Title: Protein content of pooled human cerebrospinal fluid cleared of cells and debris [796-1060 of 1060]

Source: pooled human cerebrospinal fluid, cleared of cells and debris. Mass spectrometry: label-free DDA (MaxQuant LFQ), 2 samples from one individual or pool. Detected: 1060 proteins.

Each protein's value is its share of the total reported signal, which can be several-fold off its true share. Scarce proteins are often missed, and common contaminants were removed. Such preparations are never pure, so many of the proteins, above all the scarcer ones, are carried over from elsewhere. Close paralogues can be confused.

gene name	accession	protein name	abundance (ppm)	seen in
PTPRR	Q15256	Receptor-type tyrosine-protein phosphatase R	8.5	2/2
TAFA1	Q7Z5A9	Chemokine-like protein TAFA-1	8.4	2/2
THBS1	P07996	Thrombospondin-1	8.4	2/2
NOTCH2	Q04721	Neurogenic locus notch homolog protein 2	8.4	2/2
CTSO	P43234	Cathepsin O	8.4	2/2
ISLR2	Q6UXK2	Immunoglobulin superfamily containing leucine-rich repeat protein 2	8.4	2/2
CFP	P27918	Properdin	8.4	2/2
TMEM59L	Q9UK28	Transmembrane protein 59-like	8.4	2/2
DSG2	Q14126	Desmoglein-2	8.3	2/2
SORCS2	Q96PQ0	VPS10 domain-containing receptor SorCS2	8.3	1/2
DLK2	Q6UY11	Protein delta homolog 2	8.3	2/2
DIPK1C	Q0P6D2	Divergent protein kinase domain 1C	8.2	2/2
SH3BGRL	O75368	Adapter SH3BGRL	8.2	2/2
DGCR2	P98153	Integral membrane protein DGCR2/IDD	8.2	2/2
ACAN	P16112	Aggrecan core protein	8.1	2/2
TALDO1	P37837	Transaldolase	8.1	2/2
VWA1	Q6PCB0	von Willebrand factor A domain-containing protein 1	8.1	2/2
CD248	Q9HCU0	Endosialin	8.1	2/2
ACE	P12821	Angiotensin-converting enzyme	8.1	2/2
NLGN4Y/NLGN4X	Q8NFZ3	Neuroligin-4, Y-linked	8	2/2
DTD1	Q8TEA8	D-aminoacyl-tRNA deacylase 1	8	2/2
SMPDL3A	Q92484	Cyclic GMP-AMP phosphodiesterase SMPDL3A	8	2/2
PDGFA	P04085	Platelet-derived growth factor subunit A	8	1/2
FGL2	Q14314	Fibroleukin	8	2/2
PLXNB3	Q9ULL4	Plexin-B3	7.8	2/2
JAM2	P57087	Junctional adhesion molecule B	7.8	2/2
IFI30	P13284	Gamma-interferon-inducible lysosomal thiol reductase	7.8	2/2
ANPEP	P15144	Aminopeptidase N	7.7	2/2
FOLR1	P15328	Folate receptor alpha	7.7	2/2
PCYOX1	Q9UHG3	Prenylcysteine oxidase 1	7.6	2/2
RTN4RL1	Q86UN2	Reticulon-4 receptor-like 1	7.6	2/2
HAVCR2	Q8TDQ0	Hepatitis A virus cellular receptor 2	7.5	2/2
PRDX6	P30041	Peroxiredoxin-6	7.5	2/2
IL18BP	O95998	Interleukin-18-binding protein	7.4	2/2
KIAA0319L	Q8IZA0	Dyslexia-associated protein KIAA0319-like protein	7.3	2/2
C1QTNF1	Q9BXJ1	Complement C1q tumor necrosis factor-related protein 1	7.3	1/2
LIPA	P38571	Lysosomal acid lipase/cholesteryl ester hydrolase	7.3	2/2
LGALS3	P17931	Galectin-3	7.2	2/2
RCN2	Q14257	Reticulocalbin-2	7.2	2/2
BST1	Q10588	ADP-ribosyl cyclase/cyclic ADP-ribose hydrolase 2	7.2	2/2
GRB2	P62993	Growth factor receptor-bound protein 2	7.2	2/2
IGLV1-51	P01701	Immunoglobulin lambda variable 1-51	7	2/2
ADGRB3	O60242	Adhesion G protein-coupled receptor B3	6.9	2/2
ADAM23	O75077	Disintegrin and metalloproteinase domain-containing protein 23	6.9	2/2
FABP3	P05413	Fatty acid-binding protein, heart	6.9	2/2
IMPA1	P29218	Inositol monophosphatase 1	6.9	2/2
FSCN1	Q16658	Fascin	6.8	2/2
AMY2B/AMY2A	P19961	Alpha-amylase 2B	6.8	2/2
SIL1	Q9H173	Nucleotide exchange factor SIL1	6.7	2/2
PROZ	P22891	Vitamin K-dependent protein Z	6.7	2/2
B3GNT9	Q6UX72	UDP-GlcNAc:betaGal beta-1,3-N-acetylglucosaminyltransferase 9	6.7	2/2
IGKV1-39	P01597	Immunoglobulin kappa variable 1-39	6.7	1/2
DDAH1	O94760	N(G),N(G)-dimethylarginine dimethylaminohydrolase 1	6.7	2/2
NOTCH1	P46531	Neurogenic locus notch homolog protein 1	6.6	2/2
TFRC	P02786	Transferrin receptor protein 1	6.6	2/2
EXT2	Q93063	Exostosin-2	6.5	2/2
GGCT	O75223	Gamma-glutamylcyclotransferase	6.5	2/2
SEMA4D	Q92854	Semaphorin-4D	6.5	1/2
ST3GAL6	Q9Y274	Type 2 lactosamine alpha-2,3-sialyltransferase	6.5	2/2
CHIT1	Q13231	Chitotriosidase-1	6.4	2/2
WSCD1	Q658N2	Sialate:O-sulfotransferase 1	6.4	2/2
CCN2	P29279	CCN family member 2	6.4	2/2
KCTD12	Q96CX2	BTB/POZ domain-containing protein KCTD12	6.3	2/2
IGHV2-70	P01814	Immunoglobulin heavy variable 2-70	6.3	2/2
OXT/AVP	P01178	Oxytocin-neurophysin 1	6.3	2/2
TMEM132B	Q14DG7	Transmembrane protein 132B	6.3	2/2
HSPA1B/HSPA1A	P0DMV9	Heat shock 70 kDa protein 1B	6.2	2/2
EXT1	Q16394	Exostosin-1	6	2/2
PDIA4	P13667	Protein disulfide-isomerase A4	5.9	2/2
EFNB3	Q15768	Ephrin-B3	5.8	2/2
GLG1	Q92896	Golgi apparatus protein 1	5.8	2/2
ST8SIA5	O15466	Alpha-2,8-sialyltransferase 8E	5.8	2/2
MYRF	Q9Y2G1	Myelin regulatory factor	5.8	2/2
MERTK	Q12866	Tyrosine-protein kinase Mer	5.8	2/2
UNC5B	Q8IZJ1	Netrin receptor UNC5B	5.8	2/2
TNFSF12/TNFSF13	O43508	Tumor necrosis factor ligand superfamily member 12	5.6	2/2
CD46	P15529	Membrane cofactor protein	5.6	2/2
VNN1	O95497	Pantetheinase	5.6	2/2
MDGA1	Q8NFP4	MAM domain-containing glycosylphosphatidylinositol anchor protein 1	5.6	2/2
FCN3	O75636	Ficolin-3	5.6	2/2
COL12A1	Q99715	Collagen alpha-1(XII) chain	5.5	2/2
ADAMDEC1	O15204	ADAM DEC1	5.5	2/2
BLMH	Q13867	Bleomycin hydrolase	5.5	2/2
MENT	Q9BUN1	Protein MENT	5.4	2/2
CTSA	P10619	Lysosomal protective protein	5.4	2/2
SF3A1	Q15459	Splicing factor 3A subunit 1	5.4	2/2
CLIC4	Q9Y696	Chloride intracellular channel protein 4	5.3	2/2
PAPPA2	Q9BXP8	Pappalysin-2	5.2	2/2
MDGA2	Q7Z553	MAM domain-containing glycosylphosphatidylinositol anchor protein 2	5.1	2/2
MIF	P14174	Macrophage migration inhibitory factor	5.1	2/2
PLBD2	Q8NHP8	Putative phospholipase B-like 2	5.1	2/2
CRABP1	P29762	Cellular retinoic acid-binding protein 1	5.1	2/2
HMCN1	Q96RW7	Hemicentin-1	5	2/2
A4GALT	Q9NPC4	Lactosylceramide 4-alpha-galactosyltransferase	5	2/2
GALNT15	Q8N3T1	Polypeptide N-acetylgalactosaminyltransferase 15	5	2/2
MXRA7	P84157	Matrix-remodeling-associated protein 7	5	2/2
MEGF9	Q9H1U4	Multiple epidermal growth factor-like domains protein 9	5	1/2
MELTF	P08582	Melanotransferrin	5	1/2
TAFA2	Q8N3H0	Chemokine-like protein TAFA-2	5	1/2
TPBG	Q13641	Trophoblast glycoprotein	4.9	2/2
CREG1	O75629	Protein CREG1	4.9	2/2
CLUL1	Q15846	Clusterin-like protein 1	4.9	2/2
LINGO3	P0C6S8	Leucine-rich repeat and immunoglobulin-like domain-containing nogo receptor-interacting protein 3	4.8	1/2
ERP44	Q9BS26	Endoplasmic reticulum resident protein 44	4.7	2/2
LRRN1	Q6UXK5	Leucine-rich repeat neuronal protein 1	4.7	2/2
C1QL3	Q5VWW1	Complement C1q-like protein 3	4.7	2/2
MGAT5	Q09328	Alpha-1,6-mannosylglycoprotein 6-beta-N-acetylglucosaminyltransferase A	4.7	2/2
SCN4B	Q8IWT1	Sodium channel regulatory subunit beta-4	4.7	2/2
CEL	P19835	Bile salt-activated lipase	4.6	2/2
SH3BGRL3	Q9H299	SH3 domain-binding glutamic acid-rich-like protein 3	4.5	1/2
CPAMD8	Q8IZJ3	C3 and PZP-like alpha-2-macroglobulin domain-containing protein 8	4.5	2/2
CHST15	Q7LFX5	Carbohydrate sulfotransferase 15	4.5	2/2
TMEM25	Q86YD3	Transmembrane protein 25	4.5	1/2
ST6GALNAC1	Q9NSC7	Alpha-N-acetylgalactosaminide alpha-2,6-sialyltransferase 1	4.4	2/2
AKR1B1	P15121	Aldo-keto reductase family 1 member B1	4.4	2/2
TNC	P24821	Tenascin	4.4	2/2
IGHV4-39	P01824	Immunoglobulin heavy variable 4-39	4.4	1/2
CD74	P04233	HLA class II histocompatibility antigen gamma chain	4.4	2/2
TUBB4B/TUBB4A	P68371	Tubulin beta-4B chain	4.2	2/2
GDI2	P50395	Rab GDP dissociation inhibitor beta	4.2	2/2
GLDN	Q6ZMI3	Gliomedin	4.2	2/2
TUBA1B/TUBA4A	P68363	Tubulin alpha-1B chain	4.2	2/2
OLFM2	O95897	Noelin-2	4.2	2/2
CPXM1	Q96SM3	Probable carboxypeptidase X1	4.2	1/2
EPHB2	P29323	Ephrin type-B receptor 2	4.1	2/2
RBP3	P10745	Retinol-binding protein 3	4.1	2/2
ICAM1	P05362	Intercellular adhesion molecule 1	4.1	2/2
GALNS	P34059	N-acetylgalactosamine-6-sulfatase	4.1	2/2
ITM2C	Q9NQX7	Integral membrane protein 2C	4	2/2
HSP90AA1	P07900	Heat shock protein HSP 90-alpha	4	2/2
RIDA	P52758	2-iminobutanoate/2-iminopropanoate deaminase	4	2/2
EDN3	P14138	Endothelin-3	4	1/2
SELENOF	O60613	Selenoprotein F	4	2/2
SLC8A1	P32418	Sodium/calcium exchanger 1	3.9	2/2
GASK1A	Q9UFP1	Golgi-associated kinase 1A	3.9	2/2
PGM1	P36871	Phosphoglucomutase-1	3.9	1/2
ARHGDIA	P52565	Rho GDP-dissociation inhibitor 1	3.9	1/2
HSPB1	P04792	Heat shock protein beta-1	3.9	1/2
NAGA	P17050	Alpha-N-acetylgalactosaminidase	3.8	2/2
GSTM3	P21266	Glutathione S-transferase Mu 3	3.8	2/2
SPRN	Q5BIV9	Shadow of prion protein	3.6	1/2
NSF	P46459	Vesicle-fusing ATPase	3.6	1/2
MFAP5	Q13361	Microfibrillar-associated protein 5	3.6	1/2
UBQLN2/UBQLN1	Q9UHD9	Ubiquilin-2	3.6	2/2
LAMC3	Q9Y6N6	Laminin subunit gamma-3	3.6	2/2
NCSTN	Q92542	Nicastrin	3.5	2/2
BMP1	P13497	Bone morphogenetic protein 1	3.5	1/2
DPP6	P42658	A-type potassium channel modulatory protein DPP6	3.5	2/2
CA2	P00918	Carbonic anhydrase 2	3.5	1/2
SEMA3C	Q99985	Semaphorin-3C	3.5	2/2
FLNC	Q14315	Filamin-C	3.5	2/2
TRHDE	Q9UKU6	Thyrotropin-releasing hormone-degrading ectoenzyme	3.4	2/2
LCN2	P80188	Neutrophil gelatinase-associated lipocalin	3.4	1/2
FAH	P16930	Fumarylacetoacetase	3.4	2/2
IGSF1	Q8N6C5	Immunoglobulin superfamily member 1	3.4	1/2
EFNB1	P98172	Ephrin-B1	3.4	1/2
ANG	P03950	Angiogenin	3.4	2/2
ROBO2	Q9HCK4	Roundabout homolog 2	3.4	2/2
VLDLR	P98155	Very low-density lipoprotein receptor	3.3	1/2
SHISA7	A6NL88	Protein shisa-7	3.3	1/2
SEMA6B	Q9H3T3	Semaphorin-6B	3.3	2/2
CRISP3	P54108	Cysteine-rich secretory protein 3	3.3	1/2
IGF1	P05019	Insulin-like growth factor 1	3.2	1/2
GPC4	O75487	Glypican-4	3.2	2/2
TFPI	P10646	Tissue factor pathway inhibitor	3.2	2/2
ANTXR1	Q9H6X2	Anthrax toxin receptor 1	3.1	2/2
ADAMTSL2	Q86TH1	ADAMTS-like protein 2	3.1	1/2
ADAMTS2	O95450	A disintegrin and metalloproteinase with thrombospondin motifs 2	3.1	1/2
OLFML1	Q6UWY5	Olfactomedin-like protein 1	3	2/2
CHST10	O43529	Carbohydrate sulfotransferase 10	3	1/2
PODN	Q7Z5L7	Podocan	2.9	1/2
GSTM2	P28161	Glutathione S-transferase Mu 2	2.9	2/2
EMILIN3	Q9NT22	EMILIN-3	2.9	1/2
OSCAR	Q8IYS5	Osteoclast-associated immunoglobulin-like receptor	2.9	1/2
VAPA	Q9P0L0	Vesicle-associated membrane protein-associated protein A	2.9	1/2
CPD	O75976	Carboxypeptidase D	2.8	2/2
STMN1/STMN2	P16949	Stathmin	2.8	2/2
UBE2L3	P68036	Ubiquitin-conjugating enzyme E2 L3	2.7	2/2
LAP3	P28838	Cytosol aminopeptidase	2.7	1/2
PTPRT	O14522	Receptor-type tyrosine-protein phosphatase T	2.7	2/2
FTH1	P02794	Ferritin heavy chain	2.7	2/2
SRI	P30626	Sorcin	2.6	1/2
DIPK2B	Q9H7Y0	Divergent protein kinase domain 2B	2.6	1/2
ACVR1B	P36896	Activin receptor type-1B	2.6	1/2
CNTN5	O94779	Contactin-5	2.6	2/2
CDH22	Q9UJ99	Cadherin-22	2.6	1/2
COL21A1	Q96P44	Collagen alpha-1(XXI) chain	2.5	2/2
MATN2	O00339	Matrilin-2	2.4	2/2
TMED4	Q7Z7H5	Transmembrane emp24 domain-containing protein 4	2.4	2/2
TIMP4	Q99727	Metalloproteinase inhibitor 4	2.4	1/2
GSTO1	P78417	Glutathione S-transferase omega-1	2.4	1/2
CPB1	P15086	Carboxypeptidase B	2.4	2/2
HLA-DRA	P01903	HLA class II histocompatibility antigen, DR alpha chain	2.3	2/2
FTL	P02792	Ferritin light chain	2.3	1/2
FUT11	Q495W5	GDP-fucose protein O-fucosyltransferase 4	2.3	2/2
ADAMTS8	Q9UP79	A disintegrin and metalloproteinase with thrombospondin motifs 8	2.3	1/2
CAT	P04040	Catalase	2.3	1/2
METRN	Q9UJH8	Meteorin	2.3	1/2
FAM171A1	Q5VUB5	Protein FAM171A1	2.2	1/2
SDC2	P34741	Syndecan-2	2.2	1/2
AHNAK	Q09666	Neuroblast differentiation-associated protein AHNAK	2.2	2/2
OLFML2A	Q68BL7	Olfactomedin-like protein 2A	2.2	1/2
ACP2	P11117	Lysosomal acid phosphatase	2.2	1/2
PIGR	P01833	Polymeric immunoglobulin receptor	2.1	2/2
SCUBE1	Q8IWY4	Signal peptide, CUB and EGF-like domain-containing protein 1	2.1	2/2
NECTIN2	Q92692	Nectin-2	2	1/2
PRND	Q9UKY0	Prion-like protein doppel	2	1/2
RMDN3	Q96TC7	Regulator of microtubule dynamics protein 3	2	2/2
SLPI	P03973	Antileukoproteinase	2	1/2
ADAMTSL3	P82987	ADAMTS-like protein 3	2	1/2
PRSS23	O95084	Serine protease 23	1.9	1/2
GBA1	P04062	Lysosomal acid glucosylceramidase	1.9	2/2
FAT1	Q14517	Protocadherin Fat 1	1.8	1/2
ERBB4	Q15303	Receptor tyrosine-protein kinase erbB-4	1.7	1/2
NME3	Q13232	Nucleoside diphosphate kinase 3	1.7	1/2
FIBIN	Q8TAL6	Fin bud initiation factor homolog	1.7	1/2
SLC12A2	P55011	Solute carrier family 12 member 2	1.6	1/2
TIE1	P35590	Tyrosine-protein kinase receptor Tie-1	1.6	1/2
UBE2N	P61088	Ubiquitin-conjugating enzyme E2 N	1.6	1/2
HEBP2	Q9Y5Z4	Heme-binding protein 2	1.6	2/2
CALCA	P06881	Calcitonin gene-related peptide 1	1.5	1/2
NOMO2/NOMO1/NOMO3	Q5JPE7	BOS complex subunit NOMO2	1.5	1/2
CXADR	P78310	Coxsackievirus and adenovirus receptor	1.5	1/2
PZP	P20742	Pregnancy zone protein	1.5	1/2
COL5A1	P20908	Collagen alpha-1(V) chain	1.5	1/2
B4GALNT1	Q00973	Beta-1,4 N-acetylgalactosaminyltransferase 1	1.4	2/2
EMILIN1	Q9Y6C2	EMILIN-1	1.4	1/2
HLA-C	P10321	HLA class I histocompatibility antigen, C alpha chain	1.4	1/2
SPINT1	O43278	Kunitz-type protease inhibitor 1	1.3	1/2
LY75	O60449	Lymphocyte antigen 75	1.3	1/2
GFRA3	O60609	GDNF family receptor alpha-3	1.3	1/2
PCDHGA9/PCDHGA11	Q9Y5G4	Protocadherin gamma-A9	1.3	1/2
C4BPB	P20851	C4b-binding protein beta chain	1.3	1/2
FLRT1	Q9NZU1	Leucine-rich repeat transmembrane protein FLRT1	1.3	1/2
ANXA5	P08758	Annexin A5	1.3	2/2
PTPRM	P28827	Receptor-type tyrosine-protein phosphatase mu	1.2	1/2
PITHD1	Q9GZP4	PITH domain-containing protein 1	1.2	2/2
GALC	P54803	Galactocerebrosidase	1.2	2/2
GLRX	P35754	Glutaredoxin-1	1.2	1/2
PLA1A	Q53H76	Phospholipase A1 member A	1.2	1/2
PRH1	P02810	Salivary acidic proline-rich phosphoprotein 1/2	1.2	1/2
TNFRSF1A	P19438	Tumor necrosis factor receptor superfamily member 1A	1.1	1/2
HDHD2	Q9H0R4	Haloacid dehalogenase-like hydrolase domain-containing protein 2	1.1	1/2
TXNDC5	Q8NBS9	Thioredoxin domain-containing protein 5	1	1/2
NELL1	Q92832	Protein kinase C-binding protein NELL1	1	1/2
ST8SIA4	Q92187	CMP-N-acetylneuraminate-poly-alpha-2,8-sialyltransferase	0.99	1/2
PRL	P01236	Prolactin	0.99	1/2
FCN2	Q15485	Ficolin-2	0.91	1/2
VMO1	Q7Z5L0	Vitelline membrane outer layer protein 1 homolog	0.88	1/2
CRYAB	P02511	Alpha-crystallin B chain	0.88	1/2
ITGBL1	O95965	Integrin beta-like protein 1	0.88	1/2
CA3	P07451	Carbonic anhydrase 3	0.85	1/2
DLD	P09622	Dihydrolipoyl dehydrogenase, mitochondrial	0.84	1/2
GAL3ST4	Q96RP7	Galactose-3-O-sulfotransferase 4	0.82	1/2
FGFBP2	Q9BYJ0	Fibroblast growth factor-binding protein 2	0.81	1/2
MAN2B1	O00754	Lysosomal alpha-mannosidase	0.78	1/2
GPR180	Q86V85	Integral membrane protein GPR180	0.68	1/2
MAP1LC3B/MAP1LC3B2/MAP1LC3A	Q9GZQ8	Microtubule-associated protein 1 light chain 3 beta	0.64	1/2
ADAM15	Q13444	Disintegrin and metalloproteinase domain-containing protein 15	0.62	1/2
SERPINB1/SERPINB8/SERPINB9/…	P30740	Leukocyte elastase inhibitor	0.61	1/2
IL1RAP	Q9NPH3	Interleukin-1 receptor accessory protein	0.59	1/2
LHPP	Q9H008	Phospholysine phosphohistidine inorganic pyrophosphate phosphatase	0.5	1/2
CDH9	Q9ULB4	Cadherin-9	0.46	1/2
DCHS1	Q96JQ0	Protocadherin-16	0.3	1/2
LRIG2	O94898	Leucine-rich repeats and immunoglobulin-like domains protein 2	0.16	1/2